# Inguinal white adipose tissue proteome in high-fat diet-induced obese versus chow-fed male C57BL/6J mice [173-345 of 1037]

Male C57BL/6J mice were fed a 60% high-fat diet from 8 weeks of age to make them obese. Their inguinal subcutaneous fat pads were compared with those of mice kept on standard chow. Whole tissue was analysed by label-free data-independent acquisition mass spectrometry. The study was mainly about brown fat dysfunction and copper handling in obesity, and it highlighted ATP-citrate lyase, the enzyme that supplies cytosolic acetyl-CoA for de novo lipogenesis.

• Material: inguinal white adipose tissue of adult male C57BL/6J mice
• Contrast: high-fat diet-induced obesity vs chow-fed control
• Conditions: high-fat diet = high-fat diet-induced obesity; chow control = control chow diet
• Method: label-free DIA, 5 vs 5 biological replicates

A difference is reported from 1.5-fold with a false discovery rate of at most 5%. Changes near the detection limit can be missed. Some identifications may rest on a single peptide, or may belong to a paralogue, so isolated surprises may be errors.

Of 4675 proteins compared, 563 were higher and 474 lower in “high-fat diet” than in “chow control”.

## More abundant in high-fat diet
{"Gene": "Mpdz", "Factor": "2.9x"}
{"Gene": "P01864", "Factor": "2.8x"}
{"Gene": "Pex19", "Factor": "2.8x"}
{"Gene": "Hp", "Factor": "2.8x"}
{"Gene": "Wdr77", "Factor": "2.8x"}
{"Gene": "Cuedc1", "Factor": "2.8x"}
{"Gene": "Ablim1", "Factor": "2.8x"}
{"Gene": "Dcun1d3", "Factor": "2.8x"}
{"Gene": "Akap12", "Factor": "2.8x"}
{"Gene": "Dynlt3", "Factor": "2.8x"}
{"Gene": "Cnpy4", "Factor": "2.8x"}
{"Gene": "Abhd10", "Factor": "2.7x"}
{"Gene": "Aga", "Factor": "2.7x"}
{"Gene": "Eef1akmt1", "Factor": "2.7x"}
{"Gene": "Eloc", "Factor": "2.7x"}
{"Gene": "Cgnl1", "Factor": "2.7x"}
{"Gene": "Vim", "Factor": "2.7x"}
{"Gene": "Tacc1", "Factor": "2.7x"}
{"Gene": "Slc8a1", "Factor": "2.7x"}
{"Gene": "Cav2", "Factor": "2.7x"}
{"Gene": "Setd7", "Factor": "2.7x"}
{"Gene": "Svip", "Factor": "2.7x"}
{"Gene": "Fkbp9", "Factor": "2.7x"}
{"Gene": "Txndc17", "Factor": "2.7x"}
{"Gene": "Klhdc4", "Factor": "2.6x"}
{"Gene": "Msrb3", "Factor": "2.6x"}
{"Gene": "Adipoq", "Factor": "2.6x"}
{"Gene": "Tdrd7", "Factor": "2.6x"}
{"Gene": "Mmab", "Factor": "2.6x"}
{"Gene": "Smoc1", "Factor": "2.6x"}
{"Gene": "Edem3", "Factor": "2.6x"}
{"Gene": "Mocs2", "Factor": "2.6x"}
{"Gene": "Rbp4", "Factor": "2.6x"}
{"Gene": "Ptrhd1", "Factor": "2.6x"}
{"Gene": "Ighg2b", "Factor": "2.5x"}
{"Gene": "Mcam", "Factor": "2.5x"}
{"Gene": "Rnf14", "Factor": "2.5x"}
{"Gene": "Tle5", "Factor": "2.5x"}
{"Gene": "Col1a2", "Factor": "2.5x"}
{"Gene": "Dtd2", "Factor": "2.5x"}
{"Gene": "Lpgat1", "Factor": "2.5x"}
{"Gene": "Skic8", "Factor": "2.5x"}
{"Gene": "Tvp23b", "Factor": "2.5x"}
{"Gene": "Serpina6", "Factor": "2.5x"}
{"Gene": "Erc1", "Factor": "2.5x"}
{"Gene": "S100a11", "Factor": "2.5x"}
{"Gene": "Otud6b", "Factor": "2.5x"}
{"Gene": "Csrp1", "Factor": "2.5x"}
{"Gene": "Cav1", "Factor": "2.5x"}
{"Gene": "Cnpy2", "Factor": "2.5x"}
{"Gene": "Amph", "Factor": "2.5x"}
{"Gene": "Xiap", "Factor": "2.5x"}
{"Gene": "Ank2", "Factor": "2.5x"}
{"Gene": "Lss", "Factor": "2.4x"}
{"Gene": "Selenop", "Factor": "2.4x"}
{"Gene": "Ptprg", "Factor": "2.4x"}
{"Gene": "Ddah1", "Factor": "2.4x"}
{"Gene": "Yap1", "Factor": "2.4x"}
{"Gene": "Hspb8", "Factor": "2.4x"}
{"Gene": "Mxra8", "Factor": "2.4x"}
{"Gene": "Bsdc1", "Factor": "2.4x"}
{"Gene": "Txnrd2", "Factor": "2.4x"}
{"Gene": "Cd59a", "Factor": "2.4x"}
{"Gene": "Mlst8", "Factor": "2.4x"}
{"Gene": "Rabep1", "Factor": "2.4x"}
{"Gene": "Cisd3", "Factor": "2.4x"}
{"Gene": "Lgalsl", "Factor": "2.4x"}
{"Gene": "Tln2", "Factor": "2.4x"}
{"Gene": "Cyb5b", "Factor": "2.4x"}
{"Gene": "Pde8a", "Factor": "2.4x"}
{"Gene": "Tspan6", "Factor": "2.4x"}
{"Gene": "Ubl7", "Factor": "2.4x"}
{"Gene": "Fam177a1", "Factor": "2.3x"}
{"Gene": "Ktn1", "Factor": "2.3x"}
{"Gene": "Map4", "Factor": "2.3x"}
{"Gene": "Hba", "Factor": "2.3x"}
{"Gene": "Iscu", "Factor": "2.3x"}
{"Gene": "Eef1b", "Factor": "2.3x"}
{"Gene": "Pxn", "Factor": "2.3x"}
{"Gene": "Ubqln1", "Factor": "2.3x"}
{"Gene": "Syap1", "Factor": "2.3x"}
{"Gene": "Rbp7", "Factor": "2.3x"}
{"Gene": "Ppfia3", "Factor": "2.3x"}
{"Gene": "Fstl1", "Factor": "2.3x"}
{"Gene": "Ablim3", "Factor": "2.3x"}
{"Gene": "Atp9a", "Factor": "2.3x"}
{"Gene": "Nudcd2", "Factor": "2.3x"}

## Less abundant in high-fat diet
{"Gene": "Smarca5", "Factor": "2.5x"}
{"Gene": "Ptbp3", "Factor": "2.5x"}
{"Gene": "Smc3", "Factor": "2.5x"}
{"Gene": "Ccdc93", "Factor": "2.5x"}
{"Gene": "Prodh", "Factor": "2.5x"}
{"Gene": "Ptbp2", "Factor": "2.5x"}
{"Gene": "Elavl1", "Factor": "2.5x"}
{"Gene": "Macroh2a1", "Factor": "2.5x"}
{"Gene": "Cox6c", "Factor": "2.5x"}
{"Gene": "Aacs", "Factor": "2.5x"}
{"Gene": "Dhx9", "Factor": "2.4x"}
{"Gene": "Msh2", "Factor": "2.4x"}
{"Gene": "Hsd17b10", "Factor": "2.4x"}
{"Gene": "Nfatc2", "Factor": "2.4x"}
{"Gene": "Vars1", "Factor": "2.4x"}
{"Gene": "Lbr", "Factor": "2.4x"}
{"Gene": "Shmt1", "Factor": "2.4x"}
{"Gene": "Psmb3", "Factor": "2.4x"}
{"Gene": "Sntb2", "Factor": "2.4x"}
{"Gene": "Fcer1g", "Factor": "2.4x"}
{"Gene": "Stxbp2", "Factor": "2.4x"}
{"Gene": "Ncbp3", "Factor": "2.3x"}
{"Gene": "Mtatp8", "Factor": "2.3x"}
{"Gene": "Pip4k2a", "Factor": "2.3x"}
{"Gene": "Nceh1", "Factor": "2.3x"}
{"Gene": "Mrpl37", "Factor": "2.3x"}
{"Gene": "Snx30", "Factor": "2.3x"}
{"Gene": "Inpp5d", "Factor": "2.3x"}
{"Gene": "Mthfd1l", "Factor": "2.3x"}
{"Gene": "Ube2v2", "Factor": "2.3x"}
{"Gene": "Chd4", "Factor": "2.3x"}
{"Gene": "Gnpda1", "Factor": "2.3x"}
{"Gene": "Mocs3", "Factor": "2.3x"}
{"Gene": "Rbm22", "Factor": "2.3x"}
{"Gene": "Snrpe", "Factor": "2.2x"}
{"Gene": "Gulp1", "Factor": "2.2x"}
{"Gene": "Mtrex", "Factor": "2.2x"}
{"Gene": "Pnpla2", "Factor": "2.2x"}
{"Gene": "Cenpv", "Factor": "2.2x"}
{"Gene": "Prpf8", "Factor": "2.2x"}
{"Gene": "Atic", "Factor": "2.2x"}
{"Gene": "Arhgap45", "Factor": "2.2x"}
{"Gene": "Echdc2", "Factor": "2.2x"}
{"Gene": "Prpf4", "Factor": "2.2x"}
{"Gene": "Ndufa12", "Factor": "2.2x"}
{"Gene": "Acaca", "Factor": "2.2x"}
{"Gene": "Nup35", "Factor": "2.2x"}
{"Gene": "Gfus", "Factor": "2.2x"}
{"Gene": "Nrf1", "Factor": "2.2x"}
{"Gene": "Rcc1", "Factor": "2.2x"}
{"Gene": "Gtf2f2", "Factor": "2.2x"}
{"Gene": "Gmds", "Factor": "2.2x"}
{"Gene": "Gstm1", "Factor": "2.2x"}
{"Gene": "Glud1", "Factor": "2.2x"}
{"Gene": "Srsf5", "Factor": "2.2x"}
{"Gene": "Crat", "Factor": "2.2x"}
{"Gene": "Rplp0", "Factor": "2.2x"}
{"Gene": "Samhd1", "Factor": "2.2x"}
{"Gene": "Pnpt1", "Factor": "2.1x"}
{"Gene": "Fmnl1", "Factor": "2.1x"}
{"Gene": "Coq7", "Factor": "2.1x"}
{"Gene": "Kcnab2", "Factor": "2.1x"}
{"Gene": "Bcat2", "Factor": "2.1x"}
{"Gene": "Col6a2", "Factor": "2.1x"}
{"Gene": "Cmtr1", "Factor": "2.1x"}
{"Gene": "Prpf31", "Factor": "2.1x"}
{"Gene": "Ndufa4", "Factor": "2.1x"}
{"Gene": "Gpd2", "Factor": "2.1x"}
{"Gene": "Ilf3", "Factor": "2.1x"}
{"Gene": "Rpl12", "Factor": "2.1x"}
{"Gene": "Gpx8", "Factor": "2.1x"}
{"Gene": "Supt16h", "Factor": "2.1x"}
{"Gene": "Marcksl1", "Factor": "2.1x"}
{"Gene": "Cmas", "Factor": "2.1x"}
{"Gene": "Pgm2", "Factor": "2.1x"}
{"Gene": "Gsta4", "Factor": "2.1x"}
{"Gene": "Dnpep", "Factor": "2.1x"}
{"Gene": "Dhx15", "Factor": "2.1x"}
{"Gene": "Ptpn6", "Factor": "2.1x"}
{"Gene": "Opa3", "Factor": "2.1x"}
{"Gene": "Snrnp200", "Factor": "2.1x"}
{"Gene": "Ugp2", "Factor": "2.1x"}
{"Gene": "Kyat3", "Factor": "2.1x"}
{"Gene": "Ppib", "Factor": "2.1x"}
{"Gene": "Ppp1r21", "Factor": "2.1x"}
{"Gene": "Nub1", "Factor": "2.1x"}